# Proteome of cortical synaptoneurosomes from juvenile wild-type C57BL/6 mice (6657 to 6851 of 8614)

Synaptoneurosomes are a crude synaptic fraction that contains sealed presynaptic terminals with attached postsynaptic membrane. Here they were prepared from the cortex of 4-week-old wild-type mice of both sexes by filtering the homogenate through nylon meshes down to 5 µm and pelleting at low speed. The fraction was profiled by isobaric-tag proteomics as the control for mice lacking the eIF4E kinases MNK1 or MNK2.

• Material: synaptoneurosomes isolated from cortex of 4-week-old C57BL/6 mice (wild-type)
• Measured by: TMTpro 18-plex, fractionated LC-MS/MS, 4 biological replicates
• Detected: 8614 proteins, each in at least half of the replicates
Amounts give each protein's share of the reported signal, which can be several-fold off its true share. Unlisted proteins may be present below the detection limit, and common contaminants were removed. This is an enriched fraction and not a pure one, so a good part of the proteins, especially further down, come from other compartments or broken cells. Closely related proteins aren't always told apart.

A-type potassium channel modulatory protein KCNIP1 (Kcnip1) [Q9JJ57]: 11 ppm; Sodium- and chloride-dependent creatine transporter 1 (Slc6a8) [Q8VBW1]: 11 ppm; Polyamine deacetylase HDAC10 (Hdac10) [Q6P3E7]: 11 ppm; Bcl-2 homologous antagonist/killer (Bak1) [O08734]: 11 ppm; Pro-interleukin-16 (Il16) [O54824]: 11 ppm; Xyloside xylosyltransferase 1 (Xxylt1) [Q3U4G3]: 11 ppm; CCN family member 3 (Ccn3) [Q64299]: 11 ppm; mRNA export factor GLE1 (Gle1) [Q8R322]: 11 ppm; Ras association domain-containing protein 5 (Rassf5) [Q5EBH1]: 11 ppm; Transmembrane protein 14C (Tmem14c) [Q9CQN6]: 11 ppm; Vitronectin (Vtn) [P29788]: 11 ppm; Telomeric repeat-binding factor 2-interacting protein 1 (Terf2ip) [Q91VL8]: 11 ppm.
Matrix-remodelling associated 7 (Mxra7) [Q9D1T2]: 11 ppm; Transmembrane protein 229A (Tmem229a) [B9EJI9]: 11 ppm; Alpha-1-antitrypsin 1-4 (Serpina1d) [Q00897]: 11 ppm; Activating signal cointegrator 1 complex subunit 2 (Ascc2) [Q91WR3]: 11 ppm; Elastin (Eln) [P54320]: 11 ppm; p21-activated protein kinase-interacting protein 1 (Pak1ip1) [Q9DCE5]: 11 ppm; Histone-lysine N-methyltransferase EHMT2 (Ehmt2) [Q9Z148]: 11 ppm; WD repeat, SAM and U-box domain-containing protein 1 (Wdsub1) [Q9D0I6]: 11 ppm; Oligodendrocyte transcription factor 1 (Olig1) [Q9JKN5]: 11 ppm; Rap guanine nucleotide exchange factor (GEF) 6 (Rapgef6) [Q5NCJ4]: 11 ppm; NADPH-dependent diflavin oxidoreductase 1 (Ndor1) [A2AI05]: 11 ppm; LIM domain-binding protein 1 (Ldb1) [P70662]: 11 ppm.
Zinc transporter ZIP11 (Slc39a11) [Q8BWY7]: 11 ppm; GTP-binding protein Rhes (Rasd2) [P63032]: 11 ppm; THO complex subunit 7 homolog (Thoc7) [Q7TMY4]: 11 ppm; Solute carrier family 35 member G2 (Slc35g2) [D3YVE8]: 11 ppm; Ras-related protein Rab-36 (Rab36) [Q8CAM5]: 11 ppm; Complement C1q subcomponent subunit A (C1qa) [P98086]: 11 ppm; N-alpha-acetyltransferase 38, NatC auxiliary subunit (Naa38) [Q9D2U5]: 11 ppm; G protein regulated inducer of neurite outgrowth 2 (Gprin2) [A0A2I3BRN2]: 11 ppm; U3 small nucleolar RNA-associated protein 4 homolog (Utp4) [Q8R2N2]: 11 ppm; FYVE, RhoGEF and PH domain-containing protein 6 (Fgd6) [Q69ZL1]: 11 ppm; Integrator complex subunit 6 (Ints6) [Q6PCM2]: 11 ppm; 60S ribosome subunit biogenesis protein NIP7 homolog (Nip7) [Q9CXK8]: 11 ppm.
Angiotensinogen (Agt) [P11859]: 11 ppm; CST complex subunit STN1 (Stn1) [Q8K2X3]: 11 ppm; Histamine H3 receptor (Hrh3) [P58406]: 11 ppm; General transcription and DNA repair factor IIH helicase subunit XPD (Ercc2) [O08811]: 11 ppm; Beta-mannosidase (Manba) [Q8K2I4]: 11 ppm; Nuclear transcription factor, X-box binding-like 1 (Nfxl1) [E9Q8I7]: 11 ppm; RIKEN cDNA 6820408C15 gene (6820408C15Rik) [Q8BJX2]: 11 ppm; Serine/threonine-protein phosphatase 4 regulatory subunit 2 (Ppp4r2) [Q0VGB7]: 11 ppm; Poly(rC)-binding protein 4 (Pcbp4) [P57724]: 11 ppm; E3 ubiquitin-protein ligase TRAF7 (Traf7) [Q922B6]: 11 ppm; Lysophosphatidic acid receptor 1 (Lpar1) [P61793]: 11 ppm; Gap junction beta-6 protein (Gjb6) [P70689]: 11 ppm.
Protein kinase C-binding protein NELL1 (Nell1) [Q2VWQ2]: 11 ppm, seen in 2 of 4; BBSome complex member BBS4 (Bbs4) [Q8C1Z7]: 11 ppm; UPF0415 protein C7orf25 homolog (AW209491) [Q91WD4]: 11 ppm; SPRY domain-containing protein 7 (Spryd7) [Q3TFQ1]: 11 ppm; Zinc finger CCHC domain-containing protein 18 (Zcchc18) [Q8VD24]: 11 ppm; 2-(3-amino-3-carboxypropyl)histidine synthase subunit 1 (Dph1) [Q5NCQ5]: 11 ppm; ATP-dependent RNA helicase DDX25 (Ddx25) [Q9QY15]: 11 ppm; Ankyrin repeat and BTB/POZ domain-containing protein 2 (Abtb2) [Q7TQI7]: 11 ppm; Signal peptide, CUB and EGF-like domain-containing protein 1 (Scube1) [Q6NZL8]: 11 ppm; Prenylated Rab acceptor protein 1 (Rabac1) [Q9Z0S9]: 11 ppm; KN motif and ankyrin repeat domains 1 (Kank1) [E9Q238]: 11 ppm; EKC/KEOPS complex subunit Tprkb (Tprkb) [Q8QZZ7]: 11 ppm.
Cerebellar degeneration-related protein 2-like (Cdr2l) [A2A6T1]: 11 ppm; Peptidyl-prolyl cis-trans isomerase NIMA-interacting 4 (Pin4) [Q9CWW6]: 11 ppm; dCTP pyrophosphatase 1 (Dctpp1) [Q9QY93]: 11 ppm; Mitogen-activated protein kinase 14 (Mapk14) [P47811]: 11 ppm; BLOC-1-related complex subunit 7 (Borcs7) [Q9CRC6]: 11 ppm; Very long chain fatty acid elongase 4 (Elovl4) [Q9EQC4]: 11 ppm; Protein fantom (Rpgrip1l) [Q8CG73]: 11 ppm; Aldehyde oxidase 1 (Aox1) [O54754]: 11 ppm; Core-binding factor subunit beta (Cbfb) [Q08024]: 11 ppm; COMM domain-containing protein 1 (Commd1) [Q8K4M5]: 11 ppm; Actin maturation protease (Actmap) [J3QPC3]: 11 ppm; Mortality factor 4-like protein 1 (Morf4l1) [P60762]: 11 ppm.
Nucleotide triphosphate diphosphatase NUDT15 (Nudt15) [Q8BG93]: 11 ppm; Sialidase-4 (Neu4) [Q8BZL1]: 11 ppm; TAF6-like RNA polymerase II p300/CBP-associated factor-associated factor 65 kDa subunit 6L (Taf6l) [Q8R2K4]: 11 ppm; Pyridoxal phosphate phosphatase PHOSPHO2 (Phospho2) [Q9D9M5]: 11 ppm; 5-hydroxytryptamine receptor 1A (Htr1a) [Q64264]: 11 ppm; High affinity cGMP-specific 3',5'-cyclic phosphodiesterase 9A (Pde9a) [O70628]: 11 ppm; Small nuclear ribonucleoprotein E (Snrpe) [P62305]: 11 ppm; UPF0461 protein C5orf24 homolog (Q80X32): 11 ppm; Plasminogen (Plg) [P20918]: 11 ppm; Voltage-gated delayed rectifier potassium channel KCNH5 (Kcnh5) [Q920E3]: 11 ppm; Class E basic helix-loop-helix protein 23 (Bhlhe23/Bhlhe22) [Q8BGW3]: 11 ppm; Protein broad-minded (Tbc1d32) [Q3URV1]: 11 ppm.
Ribose-5-phosphate isomerase (Rpia) [P47968]: 11 ppm; Myosin regulatory light polypeptide 9 (Myl9) [Q9CQ19]: 11 ppm; ADP-ribosylation factor-like protein 6-interacting protein 4 (Arl6ip4) [Q9JM93]: 11 ppm; Cell death regulator Aven (Aven) [Q9D9K3]: 11 ppm; Lysosomal cobalamin transporter ABCD4 (Abcd4) [O89016]: 11 ppm; Pericentrin (Pcnt) [P48725]: 11 ppm; Cytoplasmic 60S subunit biogenesis factor ZNF622 (Znf622) [Q91VY9]: 11 ppm; REST corepressor 1 (Rcor1) [Q8CFE3]: 11 ppm; SR-related and CTD-associated factor 8 (Scaf8) [Q6DID3]: 11 ppm; Coiled-coil-helix-coiled-coil-helix domain containing 10 (Chchd10) [Q7TNL9]: 11 ppm; Protein CUSTOS (Custos) [Q3UY34]: 11 ppm; E3 ubiquitin-protein ligase TRIM65 (Trim65) [Q8BFW4]: 11 ppm.
Guanine nucleotide-binding protein G(I)/G(S)/G(O) subunit gamma-10 (Gng10) [Q9CXP8]: 11 ppm; Neuropeptide Y receptor type 1 (Npy1r) [Q04573]: 11 ppm; Transcription initiation factor IIA subunit 1 (Gtf2a1) [Q99PM3]: 11 ppm; Large ribosomal subunit protein eL37 (Rpl37) [Q9D823]: 11 ppm; Legumain (Lgmn) [O89017]: 11 ppm; Cyclin-dependent kinase 9 (Cdk9) [Q99J95]: 11 ppm; Inter-alpha-trypsin inhibitor heavy chain H3 (Itih3) [Q61704]: 11 ppm; Leucine-rich repeat LGI family member 4 (Lgi4) [Q8K1S1]: 11 ppm; Protein lifeguard 3 (Tmbim1) [Q8BJZ3]: 11 ppm; Protein eva-1 homolog A (Eva1a) [Q91WM6]: 11 ppm; Negative elongation factor D (Nelfcd) [Q922L6]: 11 ppm; Solute carrier family 15 member 4 (Slc15a4) [Q91W98]: 11 ppm.
Lymphocyte antigen 6C1 (Ly6c1/Ly6c2) [P0CW02]: 11 ppm; Rho GTPase-activating protein 31 (Arhgap31) [A6X8Z5]: 11 ppm; Solute carrier family 22 member 4 (Slc22a4) [Q9Z306]: 11 ppm; Proline-rich protein 18 (Prr18) [Q6PAN7]: 11 ppm; Transmembrane protein 278 (Tmem278) [Q3TYP4]: 11 ppm; Integrator complex subunit 13 (IntS13) [Q8QZV7]: 11 ppm; Regulation of nuclear pre-mRNA domain-containing protein 1B (Rprd1b) [Q9CSU0]: 11 ppm; 3-hydroxy-3-methylglutaryl-CoA lyase, cytoplasmic (Hmgcll1) [Q8JZS7]: 11 ppm; Cx9C motif-containing protein 4 (Cmc4) [Q61908]: 11 ppm; Glutathione peroxidase 7 (Gpx7) [Q99LJ6]: 11 ppm; Chromobox protein homolog 8 (Cbx8) [Q9QXV1]: 11 ppm; Putative RNA-binding protein 15B (Rbm15b) [Q6PHZ5]: 11 ppm.
Mitotic spindle assembly checkpoint protein MAD2A (Mad2l1) [Q9Z1B5]: 11 ppm; Pre-mRNA 3'-end-processing factor FIP1 (Fip1l1) [Q9D824]: 11 ppm; Protein N-lysine methyltransferase METTL21A (Mettl21A) [Q9CQL0]: 10 ppm; RNA-binding protein NOB1 (Nob1) [Q8BW10]: 10 ppm; Gamma-taxilin (Txlng) [Q8BHN1]: 10 ppm; DNA-directed RNA polymerase III subunit RPC5 (Polr3e) [Q9CZT4]: 10 ppm; Hyaluronan and proteoglycan link protein 3 (Hapln3) [Q80WM5]: 10 ppm; Putative glutathione-specific gamma-glutamylcyclotransferase 2 (Chac2) [Q9CQG1]: 10 ppm; Nuclear respiratory factor 1 (Nrf1) [Q9WU00]: 10 ppm; ADP-ribosylation factor-like protein 4C (Arl4c) [P61208]: 10 ppm; Cadherin-22 (Cdh22) [Q9WTP5]: 10 ppm; CD180 antigen (Cd180) [Q62192]: 10 ppm.
Anaphase-promoting complex subunit 16 (Anapc16) [Q9CPV2]: 10 ppm; Single-strand selective monofunctional uracil DNA glycosylase (Smug1) [Q6P5C5]: 10 ppm; Leucine repeat adapter protein 25 (Fam89b) [Q9QUI1]: 10 ppm; Endosomal/lysosomal proton channel TMEM175 (Tmem175) [Q9CXY1]: 10 ppm; Caveolae-associated protein 3 (Cavin3) [Q91VJ2]: 10 ppm; Nitric oxide synthase-interacting protein (Nosip) [Q9D6T0]: 10 ppm; Trinucleotide repeat-containing gene 6C protein (Tnrc6c) [Q3UHC0]: 10 ppm; Sperm-associated antigen 7 (Spag7) [Q7TNE3]: 10 ppm; Transmembrane protein 145 (Tmem145) [Q8C4U2]: 10 ppm; General transcription factor IIH subunit 4 (Gtf2h4) [O70422]: 10 ppm; Transmembrane protein 100 (Tmem100) [Q9CQG9]: 10 ppm, seen in 2 of 4; Fatty acid desaturase 3 (Fads3) [Q9JJE7]: 10 ppm.
RNA polymerase II subunit A C-terminal domain phosphatase SSU72 (Ssu72) [Q9CY97]: 10 ppm; Succinate dehydrogenase [ubiquinone] cytochrome b small subunit, mitochondrial (Sdhd) [Q9CXV1]: 10 ppm; Periodic tryptophan protein 2 homolog (Pwp2) [Q8BU03]: 10 ppm; COX assembly mitochondrial protein 2 homolog (Cmc2) [Q8K199]: 10 ppm; Zinc finger protein 148 (Znf148) [Q61624]: 10 ppm; Nuclear ubiquitous casein and cyclin-dependent kinase substrate 1 (Nucks1) [Q80XU3]: 10 ppm; Octanoyl-[acyl-carrier-protein]:protein N-octanoyltransferase LIPT2, mitochondrial (Lipt2) [Q9D009]: 10 ppm; Scrapie-responsive protein 1 (Scrg1) [O88745]: 10 ppm; Tissue-type plasminogen activator (Plat) [P11214]: 10 ppm; Transcriptional coactivator YAP1 (Yap1) [P46938]: 10 ppm; Rho guanine nucleotide exchange factor 4 (Arhgef4) [Q7TNR9]: 10 ppm; Protocadherin beta-18 (Pcdhb18) [Q91Y02]: 10 ppm.
Mini-chromosome maintenance complex-binding protein (Mcmbp) [Q8R3C0]: 10 ppm; Zinc finger E-box-binding homeobox 2 (Zeb2) [Q9R0G7]: 10 ppm; Peptidyl-prolyl cis-trans isomerase FKBP1B (Fkbp1b) [Q9Z2I2]: 10 ppm; Rab11 family-interacting protein 4 (Rab11fip4) [Q8BQP8]: 10 ppm; Ephrin type-A receptor 3 (Epha3) [P29319]: 10 ppm; Frizzled-2 (Fzd2) [Q9JIP6]: 10 ppm; Glucose-induced degradation protein 4 homolog (Gid4) [Q9CPY6]: 10 ppm; Vesicle-associated membrane protein 4 (Vamp4) [O70480]: 10 ppm; Tyrosine-protein phosphatase non-receptor type 13 (Ptpn13) [Q64512]: 10 ppm; Formin-1 (Fmn1) [Q05860]: 10 ppm; Voltage-gated potassium channel KCNC4 (Kcnc4) [Q8R1C0]: 10 ppm; Fibronectin type III domain-containing protein 4 (Fndc4) [Q3TR08]: 10 ppm.
Protein phosphatase Mn(2+)-dependent 1K (Ppm1k) [Q8BXN7]: 10 ppm; Ras-interacting protein 1 (Rasip1) [Q3U0S6]: 10 ppm; Protein Dr1 (Dr1) [Q91WV0]: 10 ppm; Phosphopantothenoylcysteine decarboxylase (Ppcdc) [Q8BZB2]: 10 ppm; TLC domain-containing protein 4 (Tlcd4) [Q8CGF5]: 10 ppm; TSC22 domain family protein 3 (Tsc22d3) [Q9Z2S7]: 10 ppm; Non-receptor tyrosine-protein kinase TYK2 (Tyk2) [Q9R117]: 10 ppm; Lactosylceramide alpha-2,3-sialyltransferase (St3gal5) [O88829]: 10 ppm; Paternally-expressed gene 3 protein (Peg3) [Q3URU2]: 10 ppm; Forkhead box protein O3 (Foxo3) [Q9WVH4]: 10 ppm; Zinc phosphodiesterase ELAC protein 1 (Elac1) [Q8VEB6]: 10 ppm; Serine/threonine-protein kinase PAK 4 (Pak4) [Q8BTW9]: 10 ppm.
Uncharacterized protein CXorf38 homolog (Q8C5K5): 10 ppm; Mitochondrial intermembrane space import and assembly protein 40 (Chchd4) [Q8VEA4]: 10 ppm; Taperin (Tprn) [A2AI08]: 10 ppm; Torsin-1A-interacting protein 2 (Tor1aip2) [Q8BYU6]: 10 ppm; Dual specificity protein phosphatase 23 (Dusp23) [Q6NT99]: 10 ppm; Dual specificity protein phosphatase 19 (Dusp19) [Q99N12]: 10 ppm; Sine oculis-binding protein homolog (Sobp) [Q0P5V2]: 10 ppm; Ceramide-1-phosphate transfer protein (Cptp) [Q8BS40]: 10 ppm; EKC/KEOPS complex subunit GON7 (Gon7) [P0C8B4]: 10 ppm; Lysine-specific demethylase 2A (Kdm2a) [P59997]: 10 ppm; PTB domain-containing engulfment adapter protein 1 (Gulp1) [Q8K2A1]: 10 ppm; Testis-specific Y-encoded-like protein 5 (Tspyl5) [Q69ZB3]: 10 ppm.
Sphingosine 1-phosphate receptor 5 (S1pr5) [Q91X56]: 10 ppm; V-set and transmembrane domain-containing protein 2-like protein (Vstm2l) [Q6PDS0]: 10 ppm; Calponin-2 (Cnn2) [Q08093]: 10 ppm.